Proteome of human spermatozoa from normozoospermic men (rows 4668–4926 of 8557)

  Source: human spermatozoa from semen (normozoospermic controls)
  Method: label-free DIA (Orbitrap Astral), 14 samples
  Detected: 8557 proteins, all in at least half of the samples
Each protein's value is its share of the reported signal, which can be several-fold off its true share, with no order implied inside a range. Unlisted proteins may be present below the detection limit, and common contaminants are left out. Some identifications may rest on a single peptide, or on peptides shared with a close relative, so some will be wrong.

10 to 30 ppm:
gene name,protein
ABI2,Abl interactor 2
ACAP2,"Arf-GAP with coiled-coil, ANK repeat and PH domain-containing protein 2"
ACIN1,Apoptotic chromatin condensation inducer in the nucleus
ACOX3,Peroxisomal acyl-coenzyme A oxidase 3
ADCY10,Adenylate cyclase type 10
AFMID,Kynurenine formamidase
AIM2,Interferon-inducible protein AIM2
AKAP12,A-kinase anchor protein 12
ANGEL1,Protein angel homolog 1
ANO6,Anoctamin-6
APLP2,Amyloid beta precursor like protein 2
APOBEC3F,DNA dC->dU-editing enzyme APOBEC-3F
ARHGEF5,Rho guanine nucleotide exchange factor 5
ARL5A,ADP-ribosylation factor-like protein 5A
ARL5B,ADP-ribosylation factor-like protein 5B
ARMC10,Armadillo repeat-containing protein 10
ATP11C,Phospholipid-transporting ATPase IG
BAG1,BAG family molecular chaperone regulator 1
BAHCC1,BAH and coiled-coil domain-containing protein 1
BCCIP,BRCA2 and CDKN1A-interacting protein
BMP1,Bone morphogenetic protein 1
BTBD6,BTB/POZ domain-containing protein 6
BTBD9,BTB/POZ domain-containing protein 9
C12orf57,Protein C10
C16orf95,Uncharacterized protein C16orf95
C1orf50,Uncharacterized protein C1orf50
C22orf42,Uncharacterized protein C22orf42
C2CD3,C2 domain-containing protein 3
C3orf20,Uncharacterized protein C3orf20
C4orf17,Uncharacterized protein C4orf17
CADPS2,Calcium-dependent secretion activator 2
CAPRIN1,Caprin-1
CCDC121,Coiled-coil domain-containing protein 121
CCDC157,Coiled-coil domain-containing protein 157
CCDC175,Coiled-coil domain-containing protein 175
CCDC187,Coiled-coil domain-containing protein 187
CCDC61,Centrosomal protein CCDC61
CD151,CD151 antigen
CDC37L1,Hsp90 co-chaperone Cdc37-like 1
CDS1,Phosphatidate cytidylyltransferase 1
CENPE,Centromere-associated protein E
CERS4,Ceramide synthase 4
CHIC2,Cysteine-rich hydrophobic domain-containing protein 2
CHST14,Carbohydrate sulfotransferase 14
CLINT1,Clathrin interactor 1
CLN8,Protein CLN8
CLPX,"ATP-dependent clpX-like chaperone, mitochondrial"
CNN2,Calponin-2
CNNM3,Metal transporter CNNM3
CNOT7,CCR4-NOT transcription complex subunit 7
CP,Ceruloplasmin
CPSF2,Cleavage and polyadenylation specificity factor subunit 2
CRPPA,D-ribitol-5-phosphate cytidylyltransferase
CSTF2T,Cleavage stimulation factor subunit 2 tau variant
CTU2,Cytoplasmic tRNA 2-thiolation protein 2
CYFIP2,Cytoplasmic FMR1-interacting protein 2
DENND10,DENN domain-containing protein 10
DENND5A,DENN domain-containing protein 5A
DEPTOR,DEP domain-containing mTOR-interacting protein
DGKE,Diacylglycerol kinase epsilon
DHRS13,Dehydrogenase/reductase SDR family member 13
DIP2C,Disco-interacting protein 2 homolog C
DIS3L2,DIS3-like exonuclease 2
DNAH14,Dynein axonemal heavy chain 14
DNM3,Dynamin-3
DOP1A,Protein DOP1A
DPH1,2-(3-amino-3-carboxypropyl)histidine synthase subunit 1
ELP4,Elongator complex protein 4
EMC3,ER membrane protein complex subunit 3
EPM2AIP1,EPM2A-interacting protein 1
ERN1,Serine/threonine-protein kinase/endoribonuclease IRE1
FAM120B,Constitutive coactivator of peroxisome proliferator-activated receptor gamma
FAM98B,Protein FAM98B
FAT1,Protocadherin Fat 1
FBLN1,Fibulin-1
FBXO21,F-box only protein 21
FDX1,"Adrenodoxin, mitochondrial"
FGA,Fibrinogen alpha chain
FGGY,FGGY carbohydrate kinase domain-containing protein
FIG4,Polyphosphoinositide phosphatase
FOLR1,Folate receptor alpha
FTH1P19,Putative ferritin heavy polypeptide-like 19
GCFC2,Intron Large complex component GCFC2
GDF15,Growth/differentiation factor 15
GDF9,Growth/differentiation factor 9
GOLGA6C,Golgin subfamily A member 6C
GOLGA7,Golgin subfamily A member 7
GOLGA8R,Golgin subfamily A member 8R
H2BK1,Histone H2B type 2-K1
HDGFL1,Hepatoma-derived growth factor-like protein 1
HLA-B,"HLA class I histocompatibility antigen, B alpha chain"
HNRNPA0,Heterogeneous nuclear ribonucleoprotein A0
HNRNPR,Heterogeneous nuclear ribonucleoprotein R
ICE1,Little elongation complex subunit 1
IDNK,Probable gluconokinase
IFT20,Intraflagellar transport protein 20 homolog
IGHG2,Immunoglobulin heavy constant gamma 2
IGLC2/IGLC3,Immunoglobulin lambda constant 2
INPP5B,"Type II inositol 1,4,5-trisphosphate 5-phosphatase"
IRS2,Insulin receptor substrate 2
ITIH5,Inter-alpha-trypsin inhibitor heavy chain H5
ITPR1,"Inositol 1,4,5-trisphosphate-gated calcium channel ITPR1"
ITPR2,"Inositol 1,4,5-trisphosphate-gated calcium channel ITPR2"
KATNA1,Katanin p60 ATPase-containing subunit A1
KHDC1,KH homology domain-containing protein 1
KIF1C,Kinesin-like protein KIF1C
KYAT3,Kynurenine--oxoglutarate transaminase 3
LAMTOR1,Ragulator complex protein LAMTOR1
LATS1,Serine/threonine-protein kinase LATS1
LIAT1,Protein LIAT1
LIN9,Protein lin-9 homolog
LONP2,"Lon protease homolog 2, peroxisomal"
LZIC,Protein LZIC
MARCHF11,E3 ubiquitin-protein ligase MARCHF11
MCM5,DNA replication licensing factor MCM5
MDM1,Nuclear protein MDM1
MEA1,Male-enhanced antigen 1
MFAP2,Microfibrillar-associated protein 2
MIOS,GATOR2 complex protein MIOS
MIS18BP1,Mis18-binding protein 1
MKRN1,E3 ubiquitin-protein ligase makorin-1
MON1B,Vacuolar fusion protein MON1 homolog B
MROH9,Maestro heat-like repeat-containing protein family member 9
MRRF,"Ribosome-recycling factor, mitochondrial"
MTAP,S-methyl-5'-thioadenosine phosphorylase
MTARC2,Mitochondrial amidoxime reducing component 2
MXRA7,Matrix-remodeling-associated protein 7
MYL4,Myosin light chain 4
MYO1G,Unconventional myosin-Ig
NAAA,N-acylethanolamine-hydrolyzing acid amidase
NAGLU,Alpha-N-acetylglucosaminidase
NECTIN2,Nectin-2
NEDD4,E3 ubiquitin-protein ligase NEDD4
NEMP1,Nuclear envelope integral membrane protein 1
NKIRAS1,NF-kappa-B inhibitor-interacting Ras-like protein 1
NKIRAS2,NF-kappa-B inhibitor-interacting Ras-like protein 2
NRCAM,Neuronal cell adhesion molecule
NTN3,Netrin-3
NUDT15,Nucleotide triphosphate diphosphatase NUDT15
NUP153,Nuclear pore complex protein Nup153
OAS3,2'-5'-oligoadenylate synthase 3
ORMDL2,ORM1-like protein 2
OSBPL8,Oxysterol-binding protein-related protein 8
P4HA1,Prolyl 4-hydroxylase subunit alpha-1
PAQR9,Membrane progestin receptor epsilon
PARP1,Poly [ADP-ribose] polymerase 1
PARVA,Alpha-parvin
PCBD2,Pterin-4-alpha-carbinolamine dehydratase 2
PCDHGB6,Protocadherin gamma-B6
PELP1,"Proline-, glutamic acid- and leucine-rich protein 1"
PEX10,Peroxisome biogenesis factor 10
PFDN4,Prefoldin subunit 4
PIAS1,E3 SUMO-protein ligase PIAS1
PIH1D2,PIH1 domain-containing protein 2
PIN1,Peptidyl-prolyl cis-trans isomerase NIMA-interacting 1
PIP4K2A,Phosphatidylinositol 5-phosphate 4-kinase type-2 alpha
PIP5K1C,Phosphatidylinositol 4-phosphate 5-kinase type-1 gamma
PLAAT5,Phospholipase A and acyltransferase 5
PLEKHF1,Pleckstrin homology domain-containing family F member 1
PNMA6E,Paraneoplastic antigen Ma6E
POGLUT1,Protein O-glucosyltransferase 1
PON2,Serum paraoxonase/arylesterase 2
PPP1R12A,Protein phosphatase 1 regulatory subunit 12A
PPP1R1B,Protein phosphatase 1 regulatory subunit 1B
PPP1R2C,Protein phosphatase inhibitor 2 family member C
PPP1R3G,Protein phosphatase 1 regulatory subunit 3G
PPP4R4,Serine/threonine-protein phosphatase 4 regulatory subunit 4
PPT1,Palmitoyl-protein thioesterase 1
PREPL,Prolyl endopeptidase-like
PRKG2,cGMP-dependent protein kinase 2
PRMT3,Protein arginine N-methyltransferase 3
PTBP2,Polypyrimidine tract-binding protein 2
PURB,Transcriptional regulator protein Pur-beta
RABGEF1,Rab5 GDP/GTP exchange factor
RACGAP1,Rac GTPase-activating protein 1
RAP2B,Ras-related protein Rap-2b
RBM47,RNA-binding protein 47
RBM8A,RNA-binding protein 8A
RIPOR1,Rho family-interacting cell polarization regulator 1
RMND5A,E3 ubiquitin-protein transferase RMND5A
RPS28,Small ribosomal subunit protein eS28
RTKN,Rhotekin
RTL8A,Retrotransposon Gag-like protein 8A
RTN2,Reticulon-2
RWDD2A,RWD domain-containing protein 2A
SELENOV,Selenoprotein V
SIM2,Single-minded homolog 2
SLC25A26,Mitochondrial S-adenosylmethionine carrier protein
SLC34A2,Sodium-dependent phosphate transport protein 2B
SLC35F6,Solute carrier family 35 member F6
SLC4A4,Electrogenic sodium bicarbonate cotransporter 1
SMARCA5,SWI/SNF-related matrix-associated actin-dependent regulator of chromatin subfamily A member 5
SMC4,Structural maintenance of chromosomes protein 4
SMIM14,Small integral membrane protein 14
SNRPE,Small nuclear ribonucleoprotein E
SNRPGP15/SNRPG,Putative small nuclear ribonucleoprotein G-like protein 15
SNX17,Sorting nexin-17
SPATA9,Spermatogenesis-associated protein 9
SPRYD3,SPRY domain-containing protein 3
SPTLC1,Serine palmitoyltransferase 1
STAC2,SH3 and cysteine-rich domain-containing protein 2
STARD3NL,STARD3 N-terminal-like protein
STPG2,Sperm-tail PG-rich repeat-containing protein 2
STX18,Syntaxin-18
STX19,Syntaxin-19
STX3,Syntaxin-3
STX4,Syntaxin-4
STXBP3,Syntaxin-binding protein 3
SUCO,SUN domain-containing ossification factor
SULF2,Extracellular sulfatase Sulf-2
SUPT16H,FACT complex subunit SPT16
SYK,Tyrosine-protein kinase SYK
SYNRG,Synergin gamma
SYTL4,Synaptotagmin-like protein 4
TANGO2,Transport and Golgi organization protein 2 homolog
TAP2,Antigen peptide transporter 2
TAPT1,Transmembrane anterior posterior transformation protein 1 homolog
TBC1D1,TBC1 domain family member 1
TBCC,Tubulin-specific chaperone C
TCIRG1,V-type proton ATPase 116 kDa subunit a 3
TENT5C,Terminal nucleotidyltransferase 5C
THADA,tRNA (32-2'-O)-methyltransferase regulator THADA
THBS4,Thrombospondin-4
TIMD4,T-cell immunoglobulin and mucin domain-containing protein 4
TIMM29,Mitochondrial import inner membrane translocase subunit Tim29
TMC5,Transmembrane channel-like protein 5
TMEM102,Transmembrane protein 102
TMEM114,Transmembrane protein 114
TMEM14C,Transmembrane protein 14C
TMEM181,Transmembrane protein 181
TMEM208,Transmembrane protein 208
TMEM223,Transmembrane protein 223
TMEM230,Transmembrane protein 230
TMEM254,Transmembrane protein 254
TMPRSS9,Transmembrane protease serine 9
TRA2B,Transformer-2 protein homolog beta
TRAF3IP1,TRAF3-interacting protein 1
TRAPPC10,Trafficking protein particle complex subunit 10
TRIM32,E3 ubiquitin-protein ligase TRIM32
TRIM47,E3 ubiquitin-protein ligase TRIM47
TRMT112,Multifunctional methyltransferase subunit TRM112-like protein
TSC22D4,TSC22 domain family protein 4
TSPAN31,Tetraspanin-31
TTI2,TELO2-interacting protein 2
TWSG1,Twisted gastrulation protein homolog 1
TXNDC8,Thioredoxin domain-containing protein 8
UBAP1,Ubiquitin-associated protein 1
UBE2L6,Ubiquitin/ISG15-conjugating enzyme E2 L6
UBE3B,Ubiquitin-protein ligase E3B
UBLCP1,Ubiquitin-like domain-containing CTD phosphatase 1
UBQLN3,Ubiquilin-3
WDR13,WD repeat-containing protein 13
WDR87,WD repeat-containing protein 87
YBX1,Y-box-binding protein 1
YIF1B,Protein YIF1B
ZC3H12A,Endoribonuclease ZC3H12A
ZNF185,Zinc finger protein 185
ZNF536,Zinc finger protein 536
ZNF622,Cytoplasmic 60S subunit biogenesis factor ZNF622